NIM1K (Serine/threonine-protein kinase NIM1) in Homo sapiens

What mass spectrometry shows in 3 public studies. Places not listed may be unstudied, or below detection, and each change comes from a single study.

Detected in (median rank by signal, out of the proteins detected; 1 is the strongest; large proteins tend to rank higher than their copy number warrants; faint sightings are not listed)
  rectal cancer: #1900 of 4000 (1 study)

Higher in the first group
  osteogenic induction for 14 days vs growth medium (day 0), mock control cells [human ASC/TERT1 adipose-derived mesenchymal stem cells carrying an empty vector]: 8.7× (n=3)
  day 1 vs day 0 of neuronal differentiation [H9 human embryonic stem cells differentiating into induced neurons by NGN2 induction]: 4.3× (n=2)
  day 2 vs day 0 of neuronal differentiation [H9 human embryonic stem cells differentiating into induced neurons by NGN2 induction]: 16× (n=2)
  day 4 vs day 0 of neuronal differentiation [H9 human embryonic stem cells differentiating into induced neurons by NGN2 induction]: 21× (n=2)
  day 6 vs day 0 of neuronal differentiation [H9 human embryonic stem cells differentiating into induced neurons by NGN2 induction]: 20× (n=2); this study has 3 more such comparisons